# SM 18:2;O2/18:2

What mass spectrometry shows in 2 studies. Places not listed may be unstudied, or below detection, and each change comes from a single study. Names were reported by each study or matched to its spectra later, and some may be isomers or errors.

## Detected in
- superior frontal grey matter (Homo sapiens) | 1 study
- superior frontal white matter (Homo sapiens) | 1 study
- superior parietal grey matter (Homo sapiens) | 1 study
- superior parietal white matter (Homo sapiens) | 1 study
- dorsolateral prefrontal cortex (Homo sapiens) | 1 study